**RAB11FIP2, Rab11 family-interacting protein 2, Homo sapiens**

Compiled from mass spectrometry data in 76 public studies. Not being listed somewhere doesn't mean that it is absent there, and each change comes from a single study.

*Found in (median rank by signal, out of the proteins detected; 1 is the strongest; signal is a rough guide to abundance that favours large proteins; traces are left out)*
- iPSC-derived cortical neurons; rank 1900 of 4600 (1 study)
- brain organoids (Homo sapiens with Oropouche virus); rank 2400 of 5200 (1 study)
- iPSC-derived macrophages; rank 4100 of 9100 (1 study)
- cerebral organoids; rank 3700 of 7300 (2 studies, 3600 to 3800)
- prefrontal cortex; rank 4100 of 8500 (1 study)
- iPSC-derived neurons; rank 3700 of 6900 (3 studies, 1800 to 3800)
- induced neurons; rank 3800 of 6900 (4 studies, 1200 to 5000)
- entorhinal cortex; rank 3400 of 4800 (1 study)
- dermal fibroblasts; rank 3700 of 5900 (3 studies, 3700 to 3800)
- hippocampus; rank 3600 of 5300 (1 study)
- synovial fibroblasts; rank 3900 of 6000 (1 study)
- iPSC-derived dopaminergic neurons; rank 4800 of 8800 (1 study)
- CA1 region of hippocampus; rank 3700 of 5300 (1 study)
- bone marrow mesenchymal stromal cells; rank 3900 of 5800 (1 study)
- A549 cells; rank 4700 of 8000 (3 studies, 4200 to 6400)
- SW480 cells; rank 4700 of 7900 (1 study)
- articular chondrocytes; rank 4500 of 7200 (1 study)
- 2-cell embryo; rank 4100 of 6100 (1 study)
- MAST109 cells; rank 5000 of 8700 (1 study)
- HEK293 Flp-In cells; rank 4900 of 8400 (1 study)
- hESC-derived organoids; rank 4500 of 7200 (1 study)
- HCT116 cells; rank 5600 of 11000 (1 study)
- Flp-In 293 cells; rank 4800 of 7700 (1 study)
- white matter; rank 4600 of 6900 (1 study)
- 1BR3-hTERT cells; rank 4900 of 7400 (1 study)
- U2OS cells; rank 4900 of 7500 (2 studies, 4500 to 5300)
- iPSC-derived retinal pigment epithelium; rank 5000 of 7600 (1 study)
- SH-SY5Y cells; rank 5700 of 9400 (1 study)
- SW620 cells; rank 5300 of 7900 (1 study)
- lentoid bodies; rank 5700 of 8700 (1 study)
- KCNR cells; rank 5900 of 8700 (1 study)
- Mast97 cells; rank 6000 of 8700 (1 study)
- MDA-MB-231 cells; rank 6300 of 9400 (3 studies, 6300 to 6500)
- D283 Med cells; rank 6400 of 9600 (1 study)
- 1321N1 cells; rank 7000 of 11000 (1 study)
- Huh7 cells; rank 7100 of 11000 (1 study)
- SK-MEL-28 cells; rank 7500 of 11000 (1 study)

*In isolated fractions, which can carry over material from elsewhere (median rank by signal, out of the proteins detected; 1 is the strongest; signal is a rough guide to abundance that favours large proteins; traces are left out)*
- angular gyrus, sarkosyl-insoluble fraction; rank 1700 of 7500 (1 study)

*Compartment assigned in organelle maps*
- Golgi apparatus, including endosome and lysosome; HCC827 cells, MCF7 cells, U251 cells

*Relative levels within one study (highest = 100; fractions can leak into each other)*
- autonomic ganglia cancer cell lines 100, ovary cancer cell lines 74, endometrium cancer cell lines 68, prostate cancer cell lines 64, down to haematopoietic and lymphoid cancer cell lines 29
- CAL-51 cells 100, MDA-MB-157 cells 81, HCC1143 cells 40, SUM149PT cells 35, down to MCF7 cells 22
- MDA-MB-231 cells 100, SUM185PE cells 77, HCC1937 cells 52, MDA-MB-468 cells 51, down to MDA-MB-453 cells 42

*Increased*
- 10-week cortical organoids differentiated from human induced pluripotent stem cells vs human induced pluripotent stem cells (UCLiOO017-A-1 line) | cortical organoids (IDMA medium) vs undifferentiated iPSCs | quantified only in IDMA organoid (n=3)
- embryoid bodies differentiated from human hi12 iPSCs vs human hi12 induced pluripotent stem cells | embryoid bodies vs iPSCs | 2.3x (n=3)
- embryoid bodies differentiated from human H9 embryonic stem cells vs human H9 embryonic stem cells | embryoid body differentiation vs undifferentiated stem cells | 1.3x (n=3)
- proliferative early-passage human IMR90 lung fibroblasts | serum starvation (0.01% FBS, 1 day) vs complete medium | 1.6x (n=3)
- human hiPSC-derived Ngn2-induced neurons vs human hiPSCs | Ngn2-induced neurons (18 days) vs hiPSCs | 9.1x (n=2)
- H9 human embryonic stem cells differentiating into induced neurons by NGN2 induction | day 1 vs day 0 of neuronal differentiation | 1.4x (n=2)
- H9 human embryonic stem cells differentiating into induced neurons by NGN2 induction | day 2 vs day 0 of neuronal differentiation | 1.8x (n=2)
- H9 human embryonic stem cells differentiating into induced neurons by NGN2 induction | day 4 vs day 0 of neuronal differentiation | 2.3x (n=2)
- H9 human embryonic stem cells differentiating into induced neurons by NGN2 induction | day 6 vs day 0 of neuronal differentiation | 2.4x (n=2); this study has 3 more such comparisons
- human KOLF2.1J iPSCs differentiated into neurons in culture | day 7 of neuronal differentiation vs undifferentiated iPSCs | 2x (n=5)
- human KOLF2.1J iPSCs differentiated into neurons in culture | day 10 of neuronal differentiation vs undifferentiated iPSCs | 3x (n=5)
- human KOLF2.1J iPSCs differentiated into neurons in culture | day 14 of neuronal differentiation vs undifferentiated iPSCs | 5x (n=5)
- human KOLF2.1J iPSCs differentiated into neurons in culture | day 21 of neuronal differentiation vs undifferentiated iPSCs | 5.9x (n=5)
- human KOLF2.1J iPSCs differentiated into neurons in culture | day 28 of neuronal differentiation vs undifferentiated iPSCs | 7.1x (n=5)
- human Ff-I01 iPSCs differentiated into hepatocyte-like cells in 2D culture | day 9 of differentiation vs day 0 iPSCs | 1.5x (n=3)
- human Ff-I01 iPSCs differentiated into hepatocyte-like cells in 2D culture | day 11 of differentiation vs day 0 iPSCs | 1.6x (n=3)
- human Ff-I01 iPSCs differentiated into hepatocyte-like cells in 2D culture | day 13 of differentiation vs day 0 iPSCs | 1.9x (n=3)
- human K029A melanoma cells | chronic BRAF-inhibitor resistant vs parental, both DMSO-treated | 1.5x (n=3)
- human MCF-7 breast cancer cells FACS-sorted from 3D spheroids | co-culture with neural progenitor cells vs spheroids alone | 1.5x (n=4)
- human SH-SY5Y neuroblastoma cells | differentiation for 10 days vs undifferentiated, wild type | 1.7x (n=3)
- human SW620 colorectal adenocarcinoma cells | Pladienolide B (1.5 nM, 48 h) vs untreated | 1.5x (n=3)
- human U2OS cells | EL133 vs DMSO | 1.8x (n=4)

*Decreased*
- brain organoids derived from human induced pluripotent stem cells | prototypic OROV BeAn infection vs mock | 2.1x (n=3)
- human HEK293T cells | MARCHF6 knockout vs non-targeting control | 1.6x (n=3)
- human HT29 colorectal cancer cells | PHD2 and GSTP1 double knockout vs control | quantified only in Control (n=3)
- early-stage non-small cell lung cancer tumours | large cell neuroendocrine carcinoma vs adenocarcinoma | 1.3x (n=10)
- human MDA-MB-231 breast cancer cells | palbociclib (7 days) vs DMSO, in serum-containing medium | 1.6x (n=2)
- human PaTu-8988T pancreatic cancer cells | 5 uM brequinar (24 h) vs DMSO | 1.4x (n=3)
- human SW620 colorectal adenocarcinoma cells vs human SW480 colorectal adenocarcinoma cells | SW620 vs SW480 cells | 1.6x (n=3)

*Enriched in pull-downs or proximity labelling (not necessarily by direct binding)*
- streptavidin pull-downs from human A2780 ovarian cancer cells expressing mycBirA* | mycBirA*-Rab11a vs mycBirA* alone | quantified only in Rab11a (n=4)
- streptavidin pull-downs from human A2780 ovarian cancer cells expressing mycBirA* | mycBirA*-Rab25 vs mycBirA* alone | quantified only in Rab25 (n=4)
- streptavidin pull-downs of biotinylated proteins from CD9-knockout human A549 lung epithelial cells | CD9-TurboID vs cytosolic TurboID, 30 min biotin | quantified only in CD9 uninfected 30 min (n=3)
- streptavidin pull-downs of biotinylated proteins from CD9-knockout human A549 lung epithelial cells | CD9-TurboID vs cytosolic TurboID, 240 min biotin | quantified only in CD9 uninfected 240 min (n=3)
- streptavidin pull-downs from human cells expressing miniTurbo-OPTN-GFP | biotin labeling vs no biotin, both after bafilomycin A1 pretreatment | 6.5x (n=4)
- anti-IGF2BP3 or control IgG immunoprecipitates from human HCT116 cells | anti-IGF2BP3 pull-down vs control IgG, tunicamycin | quantified only in IGF2BP3 tunicamycin (n=3)
- streptavidin pull-downs from human Flp-In T-REx HEK293 cells expressing BirA* fusion proteins, treated with tetracycline and biotin | EPHB6-BirA*-FLAG pull-down vs YFP-BirA*-FLAG control | 8x (n=3)
- streptavidin pull-downs of biotinylated proteins from human HEK293 cells | TurboID-CFTR WT pull-down vs non-transfected cells | quantified only in TurboID-CFTR WT (n=4)
- streptavidin pull-downs of miniTurbo proximity labelling in human Flp-In T-REx 293 cells | LYN-miniTurbo pull-down vs GFP-miniTurbo, both DMSO | 3.4x (n=3)
- streptavidin pull-downs from human HEK293T cells | miniTurbo-CSNK1G1 (30 min biotin) vs miniTurbo-V5 alone (60 min biotin) | quantified only in CK1γ1 bait (n=3)
- streptavidin pull-downs from human HEK293 T-REx cells expressing BirA*-FLAG fusions, induced with tetracycline and treated with biotin | EPHA2-BirA*-FLAG BioID vs YFP-BirA*-FLAG control | 13x (n=3)
- anti-immunoprecipitates from human iPSC-derived striatal neurons | anti-HTT antibody pull-down vs anti-GFP antibody pull-down | 10x (n=12)

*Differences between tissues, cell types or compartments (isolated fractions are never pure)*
- Homo sapiens A549 cells | late vs early endosomes, infected without amphotericin B | 2.7x lower (n=3)

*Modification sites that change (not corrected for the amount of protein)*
- S227 phosphorylation (Q7L804): differentiated human SGBS adipocytes at day 12 | 2 µM rosiglitazone vs solvent control | 1.9x lower (n=4)
- S277 phosphorylation (Q7L804): human HaCaT cells | 10% serum (10 min) vs untreated | 1.9x higher (n=4)
- S277 phosphorylation (Q7L804): human OVCAR5 ovarian cancer cells | cisplatin for 24 h vs untreated, V5 control cells | 1.7x lower (n=4)
- S277 phosphorylation (Q7L804): human OVCAR5 ovarian cancer cells | cisplatin for 24 h vs untreated, V5-CT45 cells | 2.1x lower (n=4)
- S277 phosphorylation (Q7L804): human PANC-1 pancreatic carcinoma cells | vvDD-IL2 vaccinia virus infection vs mock | 1.6x higher (n=4)
- S277 phosphorylation (Q7L804): differentiated human SGBS adipocytes at day 12 | 2 µM rosiglitazone vs solvent control | 9.8x lower (n=4)
- S277 phosphorylation (Q7L804): differentiated human SGBS adipocytes at day 12 vs human SGBS preadipocytes | differentiated adipocytes (solvent) vs preadipocytes | 4.3x higher (n=4)
- S277 phosphorylation (Q7L804): human pluripotent stem cells differentiating into cerebral organoids | 1 day vs 0 min of differentiation | 1.6x higher (n=4)
- S277 phosphorylation (Q7L804): human pluripotent stem cells differentiating into cerebral organoids | 8 days vs 0 min of differentiation | 2.3x higher (n=4)
- S310 phosphorylation (Q7L804): human ML-1 cells | 10% serum (10 min) vs untreated | 2.2x higher (n=4)
- S388 phosphorylation (Q7L804): human BL-2 Burkitt lymphoma cells | 30 min anti-IgM stimulation vs unstimulated, both with DMSO solvent | 1.9x higher (n=2)
- S388 phosphorylation (Q7L804): human D425 medulloblastoma cells | bFGF (50 ng/ml, 5 min) vs PBS, both with DMSO pretreatment | 1.8x higher (n=3)
- S388 phosphorylation (Q7L804): human D425 medulloblastoma cells | bFGF (50 ng/ml, 5 min) vs PBS, both with Prostetin pretreatment | 2.1x higher (n=3)
- S388 phosphorylation (Q7L804): human HaCaT cells | 10% serum (10 min) vs untreated | 6.1x higher (n=4)
- S388 phosphorylation (Q7L804): human ML-1 cells | 10% serum (10 min) vs untreated | 2.6x higher (n=4)
- S388 phosphorylation (Q7L804): human OVCAR5 ovarian cancer cells | cisplatin for 24 h vs untreated, V5 control cells | 1.7x higher (n=4)
- S388 phosphorylation (Q7L804): human PANC-1 pancreatic carcinoma cells | vvDD-IL2 vaccinia virus infection vs mock | 1.5x higher (n=4)
- S429 phosphorylation (Q7L804): human cardiac myocytes (HCM) in culture | 10% serum (10 min) vs untreated | 110x lower (n=4)
- S429 phosphorylation (Q7L804): differentiated human SGBS adipocytes at day 12 | 2 µM rosiglitazone vs solvent control | 4.8x lower (n=4)
- S429 phosphorylation (Q7L804): differentiated human SGBS adipocytes at day 12 vs human SGBS preadipocytes | differentiated adipocytes (solvent) vs preadipocytes | 3.4x higher (n=4)